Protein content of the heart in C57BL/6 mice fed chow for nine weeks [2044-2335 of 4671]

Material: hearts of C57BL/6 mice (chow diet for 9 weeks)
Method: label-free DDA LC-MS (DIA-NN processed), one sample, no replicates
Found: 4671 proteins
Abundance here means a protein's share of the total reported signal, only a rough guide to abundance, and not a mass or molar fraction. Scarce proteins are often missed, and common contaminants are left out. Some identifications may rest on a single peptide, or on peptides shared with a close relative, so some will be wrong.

| symbol | protein id | protein | amount (ppm) |
| --- | --- | --- | --- |
| Plaa | P27612 | Phospholipase A-2-activating protein | 1.1 |
| Ace | P09470 | Angiotensin-converting enzyme | 1.1 |
| Mrpl1 | Q99N96 | Large ribosomal subunit protein uL1m | 1.1 |
| Wbp2 | P97765 | WW domain-binding protein 2 | 1.1 |
| Vasp | P70460 | Vasodilator-stimulated phosphoprotein | 1.1 |
| Nnt | Q61941 | NAD(P) transhydrogenase, mitochondrial | 1.1 |
| Adar | Q99MU3 | Double-stranded RNA-specific adenosine deaminase | 1.1 |
| Efemp1 | Q8BPB5 | EGF-containing fibulin-like extracellular matrix protein 1 | 1.1 |
| Cspg4 | Q8VHY0 | Chondroitin sulfate proteoglycan 4 | 1.1 |
| Fnta | Q61239 | Protein farnesyltransferase/geranylgeranyltransferase type-1 subunit alpha | 1.1 |
| Lsm8 | Q6ZWM4 | U6 snRNA-associated Sm-like protein LSm8 | 1.1 |
| Tmed4 | Q8R1V4 | Transmembrane emp24 domain-containing protein 4 | 1.1 |
| Rps23 | P62267 | Small ribosomal subunit protein uS12 | 1.1 |
| Eps15 | P42567 | Epidermal growth factor receptor substrate 15 | 1.1 |
| Has1 | Q61647 | Hyaluronan synthase 1 | 1.1 |
| Rps29 | P62274 | Small ribosomal subunit protein uS14 | 1.1 |
| Pds5b | Q4VA53 | Sister chromatid cohesion protein PDS5 homolog B | 1.1 |
| Gnao1 | P18872 | Guanine nucleotide-binding protein G(o) subunit alpha | 1.1 |
| Pcbp3/Pcbp2 | P57722 | Poly(rC)-binding protein 3 | 1.1 |
| Eif1 | P48024 | Eukaryotic translation initiation factor 1 | 1.1 |
| Pxdn | Q3UQ28 | Peroxidasin homolog | 1.1 |
| Rpl34 | Q9D1R9 | Large ribosomal subunit protein eL34 | 1.1 |
| Pnpt1 | Q8K1R3 | Polyribonucleotide nucleotidyltransferase 1, mitochondrial | 1.1 |
| Hephl1/Cp/Heph | Q3V1H3 | Ferroxidase HEPHL1 | 1.1 |
| Snrpd2 | P62317 | Small nuclear ribonucleoprotein Sm D2 | 1.1 |
| Stmn1 | P54227 | Stathmin | 1.1 |
| Itpripl1 | A2ASA8 | Inositol 1,4,5-trisphosphate receptor-interacting protein-like 1 | 1 |
| Map1lc3a/Map1lc3b | Q91VR7 | Microtubule-associated protein 1 light chain 3 alpha | 1 |
| Cotl1 | Q9CQI6 | Coactosin-like protein | 1 |
| Dab2 | P98078 | Disabled homolog 2 | 1 |
| Coro6 | Q920M5 | Coronin-6 | 1 |
| F11r | O88792 | Junctional adhesion molecule A | 1 |
| Pycr3 | Q9DCC4 | Pyrroline-5-carboxylate reductase 3 | 1 |
| Sf1 | Q64213 | Splicing factor 1 | 1 |
| Chmp1a | Q921W0 | Charged multivesicular body protein 1a | 1 |
| Gpihbp1 | Q9D1N2 | Glycosylphosphatidylinositol-anchored high density lipoprotein-binding protein 1 | 1 |
| Tbrg4 | Q91YM4 | FAST kinase domain-containing protein 4 | 1 |
| Nadk2 | Q8C5H8 | NAD kinase 2, mitochondrial | 1 |
| Rpe | Q8VEE0 | Ribulose-phosphate 3-epimerase | 1 |
| Aarsd1 | Q3THG9 | Alanyl-tRNA editing protein Aarsd1 | 1 |
| Ecm1 | Q61508 | Extracellular matrix protein 1 | 1 |
| Pcyt2 | Q922E4 | Ethanolamine-phosphate cytidylyltransferase | 1 |
| Clec3b | P43025 | Tetranectin | 1 |
| Slc25a22 | Q9D6M3 | Mitochondrial glutamate carrier 1 | 1 |
| Eif3i | Q9QZD9 | Eukaryotic translation initiation factor 3 subunit I | 1 |
| Sparcl1 | P70663 | SPARC-like protein 1 | 1 |
| Hsph1 | Q61699 | Heat shock protein 105 kDa | 1 |
| Lnpk | Q7TQ95 | Endoplasmic reticulum junction formation protein lunapark | 1 |
| Purb | O35295 | Transcriptional regulator protein Pur-beta | 1 |
| Dazap1 | Q9JII5 | DAZ-associated protein 1 | 1 |
| Arpc1a | Q9R0Q6 | Actin-related protein 2/3 complex subunit 1A | 1 |
| Hectd3 | Q3U487 | E3 ubiquitin-protein ligase HECTD3 | 1 |
| M6pr | P24668 | Cation-dependent mannose-6-phosphate receptor | 0.99 |
| Cd300lg | Q1ERP8 | CMRF35-like molecule 9 | 0.99 |
| Ube2i | P63280 | SUMO-conjugating enzyme UBC9 | 0.99 |
| Cd81 | P35762 | CD81 antigen | 0.99 |
| Map2k4 | P47809 | Dual specificity mitogen-activated protein kinase kinase 4 | 0.98 |
| Twsg1 | Q9EP52 | Twisted gastrulation protein homolog 1 | 0.98 |
| Gypc | Q78HU7 | Glycophorin-C | 0.98 |
| Itgb3 | O54890 | Integrin beta-3 | 0.98 |
| Spag9 | Q58A65 | C-Jun-amino-terminal kinase-interacting protein 4 | 0.98 |
| Apex1 | P28352 | DNA repair nuclease/redox regulator APEX1 | 0.98 |
| Sec31b | Q3TZ89 | Protein transport protein Sec31B | 0.98 |
| Rpl24 | Q8BP67 | Large ribosomal subunit protein eL24 | 0.97 |
| Gfap/Krt85/Krt7/… | P03995 | Glial fibrillary acidic protein | 0.97 |
| Galt | Q03249 | Galactose-1-phosphate uridylyltransferase | 0.97 |
| Inpp1 | P49442 | Inositol polyphosphate 1-phosphatase | 0.96 |
| Nsf | P46460 | Vesicle-fusing ATPase | 0.96 |
| Stx4 | P70452 | Syntaxin-4 | 0.96 |
| Mat2b | Q99LB6 | Methionine adenosyltransferase 2 subunit beta | 0.96 |
| Zpr1 | Q62384 | Zinc finger protein ZPR1 | 0.95 |
| Polr3g/Gpd1l | Q6NXY9 | DNA-directed RNA polymerase III subunit RPC7 | 0.95 |
| Hpca/Hpcal1 | P84075 | Neuron-specific calcium-binding protein hippocalcin | 0.95 |
| Commd3 | Q63829 | COMM domain-containing protein 3 | 0.94 |
| Pithd1 | Q8BWR2 | PITH domain-containing protein 1 | 0.94 |
| Ppp3ca | P63328 | Protein phosphatase 3 catalytic subunit alpha | 0.94 |
| Rab5b | P61021 | Ras-related protein Rab-5B | 0.94 |
| Col3a1 | P08121 | Collagen alpha-1(III) chain | 0.93 |
| Septin9 | Q80UG5 | Septin-9 | 0.93 |
| Ngdn | Q9DB96 | Neuroguidin | 0.92 |
| Ubqln3/Ubqln4 | Q8C5U9 | Ubiquilin-3 | 0.92 |
| Lrrc20 | Q8CI70 | Leucine-rich repeat-containing protein 20 | 0.92 |
| Treml1 | Q8K558 | Trem-like transcript 1 protein | 0.92 |
| Clic6/Clic4/Clic5 | Q8BHB9 | Chloride intracellular channel protein 6 | 0.92 |
| Prkar2b/Prkar2a | P31324 | cAMP-dependent protein kinase type II-beta regulatory subunit | 0.92 |
| Diablo | Q9JIQ3 | Diablo IAP-binding mitochondrial protein | 0.92 |
| Mrps16 | Q9CPX7 | Small ribosomal subunit protein bS16m | 0.91 |
| Prodh | Q9WU79 | Proline dehydrogenase 1, mitochondrial | 0.91 |
| Gng11 | P61953 | Guanine nucleotide-binding protein G(I)/G(S)/G(O) subunit gamma-11 | 0.91 |
| Cyp2u1 | Q9CX98 | Cytochrome P450 2U1 | 0.91 |
| Dohh | Q99LN9 | Deoxyhypusine hydroxylase | 0.91 |
| Col18a1 | P39061 | Collagen alpha-1(XVIII) chain | 0.91 |
| Impa2 | Q91UZ5 | Inositol monophosphatase 2 | 0.91 |
| Mrps7 | Q80X85 | Small ribosomal subunit protein uS7m | 0.91 |
| Med1 | Q925J9 | Mediator of RNA polymerase II transcription subunit 1 | 0.91 |
| Dhrs1 | Q99L04 | Dehydrogenase/reductase SDR family member 1 | 0.91 |
| Ccar2 | Q8VDP4 | Cell cycle and apoptosis regulator protein 2 | 0.91 |
| Wdfy2 | Q8BUB4 | WD repeat and FYVE domain-containing protein 2 | 0.91 |
| Timm29 | Q8BGX2 | Mitochondrial import inner membrane translocase subunit Tim29 | 0.9 |
| Fcgrt | Q61559 | IgG receptor FcRn large subunit p51 | 0.9 |
| Coro1a | O89053 | Coronin-1A | 0.9 |
| Kank2 | Q8BX02 | KN motif and ankyrin repeat domain-containing protein 2 | 0.89 |
| Cops5 | O35864 | COP9 signalosome complex subunit 5 | 0.89 |
| Lipg | Q9WVG5 | Endothelial lipase | 0.89 |
| Lyve1 | Q8BHC0 | Lymphatic vessel endothelial hyaluronic acid receptor 1 | 0.89 |
| Mtif2 | Q91YJ5 | Translation initiation factor IF-2, mitochondrial | 0.89 |
| Rpl28 | P41105 | Large ribosomal subunit protein eL28 | 0.88 |
| Actl6a | Q9Z2N8 | Actin-like protein 6A | 0.88 |
| Kras/Nras/Hras | P32883 | GTPase KRas | 0.88 |
| Mrps18b | Q99N84 | Small ribosomal subunit protein mS40 | 0.88 |
| Bckdk | O55028 | Branched-chain alpha-ketoacid dehydrogenase kinase | 0.88 |
| Pgm2 | Q7TSV4 | Phosphopentomutase | 0.87 |
| Aimp2 | Q8R010 | Aminoacyl tRNA synthase complex-interacting multifunctional protein 2 | 0.87 |
| Stk25/Stk24/Stk26 | Q9Z2W1 | Serine/threonine-protein kinase 25 | 0.87 |
| Acad11 | Q80XL6 | Acyl-CoA dehydrogenase family member 11 | 0.86 |
| Trak1 | Q6PD31 | Trafficking kinesin-binding protein 1 | 0.86 |
| Vps13c | Q8BX70 | Intermembrane lipid transfer protein VPS13C | 0.86 |
| Mrps5 | Q99N87 | Small ribosomal subunit protein uS5m | 0.86 |
| Coro1c | Q9WUM4 | Coronin-1C | 0.85 |
| Tomm6 | Q9CQN3 | Mitochondrial import receptor subunit TOM6 homolog | 0.85 |
| Fam114a2 | Q8VE88 | Protein FAM114A2 | 0.85 |
| Atxn10 | P28658 | Ataxin-10 | 0.84 |
| Tmem160 | Q9D938 | Transmembrane protein 160 | 0.84 |
| Ly6c1 | P0CW02 | Lymphocyte antigen 6C1 | 0.84 |
| Tsc22d1 | P62500 | TSC22 domain family protein 1 | 0.84 |
| Mtcl1 | Q3UHU5 | Microtubule cross-linking factor 1 | 0.84 |
| Tmx3 | Q8BXZ1 | Protein disulfide-isomerase TMX3 | 0.84 |
| Fmo2 | Q8K2I3 | Dimethylaniline monooxygenase [N-oxide-forming] 2 | 0.84 |
| Cd38 | P56528 | ADP-ribosyl cyclase/cyclic ADP-ribose hydrolase 1 | 0.83 |
| Gmfg/Gmfb | Q9ERL7 | Glia maturation factor gamma | 0.83 |
| Apob | E9Q414 | Apolipoprotein B-100 | 0.83 |
| Fmo1 | P50285 | Flavin-containing monooxygenase 1 | 0.83 |
| Ncstn | P57716 | Nicastrin | 0.83 |
| Rpl18a | P62717 | Large ribosomal subunit protein eL20 | 0.82 |
| Mvp | Q9EQK5 | Major vault protein | 0.82 |
| Pgk2 | P09041 | Phosphoglycerate kinase 2 | 0.82 |
| Ighv1-72/Ighv1-62-3/Ighv1-61 | P06328 | Ig heavy chain V region 1-72 | 0.82 |
| Rabggta | Q9JHK4 | Geranylgeranyl transferase type-2 subunit alpha | 0.82 |
| Nucb2 | P81117 | Nucleobindin-2 | 0.81 |
| Arl3 | Q9WUL7 | ADP-ribosylation factor-like protein 3 | 0.81 |
| Kpna4 | O35343 | Importin subunit alpha-3 | 0.81 |
| Tmtc3 | Q8BRH0 | Protein O-mannosyl-transferase TMTC3 | 0.81 |
| Snrnp70 | Q62376 | U1 small nuclear ribonucleoprotein 70 kDa | 0.81 |
| Znf827 | Q505G8 | Zinc finger protein 827 | 0.81 |
| Pdcl3 | Q8BVF2 | Phosducin-like protein 3 | 0.81 |
| Cpn1 | Q9JJN5 | Carboxypeptidase N catalytic chain | 0.8 |
| Sec22b | O08547 | Vesicle-trafficking protein SEC22b | 0.8 |
| Akr1b7 | P21300 | Aldo-keto reductase family 1 member B7 | 0.8 |
| Asah1 | Q9WV54 | Acid ceramidase | 0.8 |
| Adprs | Q8CG72 | ADP-ribosylhydrolase ARH3 | 0.8 |
| Dtna | Q9D2N4 | Dystrobrevin alpha | 0.8 |
| Mtatp6 | P00848 | ATP synthase F(0) complex subunit a | 0.8 |
| Myh14 | Q6URW6 | Myosin-14 | 0.79 |
| Septin10/Septin7/Septin14 | Q8C650 | Septin-10 | 0.79 |
| Mesd | Q9ERE7 | LRP chaperone MESD | 0.79 |
| Rab5a | Q9CQD1 | Ras-related protein Rab-5A | 0.79 |
| Sfxn3 | Q91V61 | Sideroflexin-3 | 0.78 |
| Chchd5 | Q9CQP3 | Coiled-coil-helix-coiled-coil-helix domain-containing protein 5 | 0.78 |
| Oma1 | Q9D8H7 | Metalloendopeptidase OMA1, mitochondrial | 0.78 |
| COA4 | Q8BT51 | Cytochrome c oxidase assembly factor 4 homolog, mitochondrial | 0.78 |
| Rrad | O88667 | GTP-binding protein RAD | 0.78 |
| Hax1 | O35387 | HCLS1-associated protein X-1 | 0.78 |
| Apom | Q9Z1R3 | Apolipoprotein M | 0.77 |
| Pitpnb/Pitpna | P53811 | Phosphatidylinositol transfer protein beta isoform | 0.77 |
| Uggt1 | Q6P5E4 | UDP-glucose:glycoprotein glucosyltransferase 1 | 0.77 |
| Prune1 | Q8BIW1 | Exopolyphosphatase PRUNE1 | 0.77 |
| Cnst | Q8CBC4 | Consortin | 0.77 |
| Rdh14 | Q9ERI6 | Retinol dehydrogenase 14 | 0.76 |
| Gsta2/Gsta1/Gsta3 | P10648 | Glutathione S-transferase A2 | 0.76 |
| Ube2o | Q6ZPJ3 | (E3-independent) E2 ubiquitin-conjugating enzyme UBE2O | 0.76 |
| Tmed1 | Q3V009 | Transmembrane emp24 domain-containing protein 1 | 0.76 |
| Pf4 | Q9Z126 | Platelet factor 4 | 0.76 |
| Huwe1 | Q7TMY8 | E3 ubiquitin-protein ligase HUWE1 | 0.76 |
| Klc1 | O88447 | Kinesin light chain 1 | 0.76 |
| Stoml3 | Q6PE84 | Stomatin-like protein 3 | 0.75 |
| Abhd16a | Q9Z1Q2 | Phosphatidylserine lipase ABHD16A | 0.75 |
| Kctd12 | Q6WVG3 | BTB/POZ domain-containing protein KCTD12 | 0.75 |
| Msi1/Msi2 | Q61474 | RNA-binding protein Musashi homolog 1 | 0.75 |
| Scoc | Q78YZ6 | Short coiled-coil protein | 0.75 |
| Znf207 | Q9JMD0 | BUB3-interacting and GLEBS motif-containing protein ZNF207 | 0.75 |
| Plxnb2 | B2RXS4 | Plexin-B2 | 0.75 |
| Lin7a/Lin7c | Q8JZS0 | Protein lin-7 homolog A | 0.75 |
| Igf2r | Q07113 | Cation-independent mannose-6-phosphate receptor | 0.74 |
| Mars2 | Q499X9 | Methionine--tRNA ligase, mitochondrial | 0.74 |
| Fermt3 | Q8K1B8 | Fermitin family homolog 3 | 0.74 |
| H2-L/H2-Q10 | P01897 | H-2 class I histocompatibility antigen, L-D alpha chain | 0.74 |
| Sec61b | Q9CQS8 | Protein transport protein Sec61 subunit beta | 0.74 |
| Gcat | O88986 | 2-amino-3-ketobutyrate coenzyme A ligase, mitochondrial | 0.74 |
| Cxadr | P97792 | Coxsackievirus and adenovirus receptor homolog | 0.73 |
| Gatb | Q99JT1 | Glutamyl-tRNA(Gln) amidotransferase subunit B, mitochondrial | 0.73 |
| Samhd1 | Q60710 | Deoxynucleoside triphosphate triphosphohydrolase SAMHD1 | 0.73 |
| Cacna2d2/Cacna2d1 | Q6PHS9 | Voltage-dependent calcium channel subunit alpha-2/delta-2 | 0.73 |
| Akt1s1 | Q9D1F4 | Proline-rich AKT1 substrate 1 | 0.73 |
| Cd99 | Q8VCN6 | CD99 antigen | 0.73 |
| Vat1 | Q62465 | Synaptic vesicle membrane protein VAT-1 homolog | 0.73 |
| Ssr4 | Q62186 | Translocon-associated protein subunit delta | 0.73 |
| Pdcd6 | P12815 | Programmed cell death protein 6 | 0.73 |
| Plcd1 | Q8R3B1 | 1-phosphatidylinositol 4,5-bisphosphate phosphodiesterase delta-1 | 0.72 |
| Nectin2 | P32507 | Nectin-2 | 0.72 |
| Ly6a | P05533 | Lymphocyte antigen 6A-2/6E-1 | 0.72 |
| Dhrs7c | Q8CHS7 | Dehydrogenase/reductase SDR family member 7C | 0.72 |
| Zc3h6 | Q8BYK8 | Zinc finger CCCH domain-containing protein 6 | 0.72 |
| Lcat | P16301 | Phosphatidylcholine-sterol acyltransferase | 0.72 |
| Mylk2/Mylk4/Mylk3 | Q8VCR8 | Myosin light chain kinase 2, skeletal/cardiac muscle | 0.72 |
| G6pdx | Q00612 | Glucose-6-phosphate 1-dehydrogenase X | 0.72 |
| Cirbp | P60824 | Cold-inducible RNA-binding protein | 0.71 |
| Fyco1 | Q8VDC1 | FYVE and coiled-coil domain-containing protein 1 | 0.71 |
| Atl2 | Q6PA06 | Atlastin-2 | 0.71 |
| Nudt13 | Q8JZU0 | NAD(P)H pyrophosphatase NUDT13, mitochondrial | 0.71 |
| Fmr1/Fxr2/Fxr1 | P35922 | Fragile X messenger ribonucleoprotein 1 | 0.71 |
| Setd7 | Q8VHL1 | Histone-lysine N-methyltransferase SETD7 | 0.71 |
| Zmpste24 | Q80W54 | CAAX prenyl protease 1 homolog | 0.7 |
| Mrpl18 | Q9CQL5 | Large ribosomal subunit protein uL18m | 0.7 |
| H2-Q8/H2-T23/H2-Q10 | P14430 | H-2 class I histocompatibility antigen, Q8 alpha chain | 0.7 |
| Spg7 | Q3ULF4 | Mitochondrial inner membrane m-AAA protease component paraplegin | 0.7 |
| Afg2a/Katnal2 | Q3UMC0 | ATPase family gene 2 protein homolog A | 0.7 |
| Pym1 | Q8CHP5 | Partner of Y14 and mago | 0.69 |
| Cul1 | Q9WTX6 | Cullin-1 | 0.69 |
| Stk24 | Q99KH8 | Serine/threonine-protein kinase 24 | 0.69 |
| Rpl36 | P47964 | Large ribosomal subunit protein eL36 | 0.69 |
| Gapdhs | Q64467 | Glyceraldehyde-3-phosphate dehydrogenase, testis-specific | 0.69 |
| Fxr1 | Q61584 | RNA-binding protein FXR1 | 0.69 |
| Tns2 | Q8CGB6 | Tensin-2 | 0.69 |
| Nudcd2 | Q9CQ48 | NudC domain-containing protein 2 | 0.69 |
| Emc7 | Q9EP72 | Endoplasmic reticulum membrane protein complex subunit 7 | 0.69 |
| C8b | Q8BH35 | Complement component C8 beta chain | 0.68 |
| Trmt112 | Q9DCG9 | Multifunctional methyltransferase subunit TRM112-like protein | 0.68 |
| Abhd10 | Q6PE15 | Palmitoyl-protein thioesterase ABHD10, mitochondrial | 0.68 |
| Snrpd3 | P62320 | Small nuclear ribonucleoprotein Sm D3 | 0.68 |
| Dhx9 | O70133 | ATP-dependent RNA helicase A | 0.68 |
| Gsk3b | Q9WV60 | Glycogen synthase kinase-3 beta | 0.68 |
| Hsbp1 | Q9CQZ1 | Heat shock factor-binding protein 1 | 0.68 |
| Flot1 | O08917 | Flotillin-1 | 0.67 |
| Egln1 | Q91YE3 | Egl nine homolog 1 | 0.67 |
| Ado | Q6PDY2 | 2-aminoethanethiol dioxygenase | 0.67 |
| Impdh2 | P24547 | Inosine-5'-monophosphate dehydrogenase 2 | 0.67 |
| Tesc | Q9JKL5 | Calcineurin B homologous protein 3 | 0.67 |
| Sbds | P70122 | Ribosome maturation protein SBDS | 0.67 |
| Erbin | Q80TH2 | Erbin | 0.67 |
| Lclat1 | Q3UN02 | Lysocardiolipin acyltransferase 1 | 0.67 |
| Nde1 | Q9CZA6 | Nuclear distribution protein nudE homolog 1 | 0.66 |
| Mrpl34 | Q99N91 | Large ribosomal subunit protein bL34m | 0.66 |
| Mtm1 | Q9Z2C5 | Myotubularin | 0.66 |
| Cacnb2 | Q8CC27 | Voltage-dependent L-type calcium channel subunit beta-2 | 0.66 |
| Fars2 | Q99M01 | Phenylalanine--tRNA ligase, mitochondrial | 0.66 |
| Commd9 | Q8K2Q0 | COMM domain-containing protein 9 | 0.66 |
| Cox19 | Q8K0C8 | Cytochrome c oxidase assembly protein COX19 | 0.66 |
| Eif2s3x | Q9Z0N1 | Eukaryotic translation initiation factor 2 subunit 3, X-linked | 0.66 |
| Rpl30 | P62889 | Large ribosomal subunit protein eL30 | 0.65 |
| Thbd | P15306 | Thrombomodulin | 0.65 |
| Dap3 | Q9ER88 | Small ribosomal subunit protein mS29 | 0.65 |
| Cdkn1b | P46414 | Cyclin-dependent kinase inhibitor 1B | 0.65 |
| Uri1 | Q3TLD5 | Unconventional prefoldin RPB5 interactor | 0.65 |
| Tmem43 | Q9DBS1 | Transmembrane protein 43 | 0.65 |
| Yme1l1 | O88967 | ATP-dependent zinc metalloprotease YME1L1 | 0.65 |
| Mapk14 | P47811 | Mitogen-activated protein kinase 14 | 0.65 |
| Dnaja1 | P63037 | DnaJ homolog subfamily A member 1 | 0.65 |
| Ilf3 | Q9Z1X4 | Interleukin enhancer-binding factor 3 | 0.65 |
| Luc7l2 | Q7TNC4 | Putative RNA-binding protein Luc7-like 2 | 0.65 |
| Adck1 | Q9D0L4 | AarF domain-containing protein kinase 1 | 0.65 |
| Vps4a/Vps4b/Fignl1 | Q8VEJ9 | Vacuolar protein sorting-associated protein 4A | 0.65 |
| G3bp2 | P97379 | Ras GTPase-activating protein-binding protein 2 | 0.65 |
| Rhob | P62746 | Rho-related GTP-binding protein RhoB | 0.64 |
| Mpv17 | P19258 | Mitochondrial inner membrane protein Mpv17 | 0.64 |
| Hras | Q61411 | GTPase HRas | 0.64 |
| Aldh3a2 | P47740 | Aldehyde dehydrogenase family 3 member A2 | 0.64 |
| Uba3 | Q8C878 | NEDD8-activating enzyme E1 catalytic subunit | 0.64 |
| Sirt3 | Q8R104 | NAD-dependent protein deacetylase sirtuin-3 | 0.64 |
| Mylk | Q6PDN3 | Myosin light chain kinase, smooth muscle | 0.64 |
| Srm | Q64674 | Spermidine synthase | 0.64 |
| Entpd7 | Q3TCT4 | Ectonucleoside triphosphate diphosphohydrolase 7 | 0.64 |
| Galm | Q8K157 | Galactose mutarotase | 0.64 |
| Fra10ac1 | Q8BP78 | Protein FRA10AC1 homolog | 0.63 |
| Lhpp | Q9D7I5 | Phospholysine phosphohistidine inorganic pyrophosphate phosphatase | 0.63 |
| Dnajc19 | Q9CQV7 | Mitochondrial import inner membrane translocase subunit TIM14 | 0.63 |
| Dnm1/Dnm2 | P39053 | Dynamin-1 | 0.63 |
| Irgm1 | Q60766 | Immunity-related GTPase family M protein 1 | 0.62 |
| Ppme1 | Q8BVQ5 | Protein phosphatase methylesterase 1 | 0.62 |
| Apoc4 | Q61268 | Apolipoprotein C-IV | 0.62 |
| Lyrm2 | Q8R033 | LYR motif-containing protein 2 | 0.62 |
| Ptbp1 | P17225 | Polypyrimidine tract-binding protein 1 | 0.62 |
| Prkab2 | Q6PAM0 | 5'-AMP-activated protein kinase subunit beta-2 | 0.62 |
| Cnn2 | Q08093 | Calponin-2 | 0.62 |
| Qsox1 | Q8BND5 | Sulfhydryl oxidase 1 | 0.62 |
| Golga2 | Q921M4 | Golgin subfamily A member 2 | 0.61 |
| Actr1b | Q8R5C5 | Beta-centractin | 0.61 |
| Tnpo1 | Q8BFY9 | Transportin-1 | 0.61 |
| Ruvbl2 | Q9WTM5 | RuvB-like 2 | 0.61 |
| Tra2b | P62996 | Transformer-2 protein homolog beta | 0.61 |
| Atxn2 | O70305 | Ataxin-2 | 0.61 |
| Mup2 | P11589 | Major urinary protein 2 | 0.61 |
| Rpl36a | P83882 | Large ribosomal subunit protein eL42 | 0.61 |